## Drosophila melanogaster Nrx-IV, Neurexin-4

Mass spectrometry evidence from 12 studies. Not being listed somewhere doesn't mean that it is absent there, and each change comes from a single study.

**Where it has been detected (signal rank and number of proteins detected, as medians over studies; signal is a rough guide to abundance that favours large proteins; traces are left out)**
  trachea  rank 130 of 700 (1 study)
  male accessory gland  rank 340 of 1500 (1 study)
  head  rank 780 of 5300 (3 studies, 460 to 900)
  female reproductive tract  rank 650 of 1700 (1 study)
  testis  rank 1400 of 5700 (1 study)
  prepupa  rank 1700 of 6900 (1 study)
  larva  rank 1600 of 5100 (2 studies, 1500 to 1700)
  whole body  rank 1300 of 3100 (3 studies, 980 to 1400)
  S2R+ cells  rank 2100 of 4200 (1 study)

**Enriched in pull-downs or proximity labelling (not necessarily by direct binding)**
  active TurboID-Rab2 Q65L vs inactive TurboID-Rab2 S20N [streptavidin pull-downs of biotinylated proteins from flies with pan-neuronal expression of TurboID-Rab2]: 11-fold (n=4)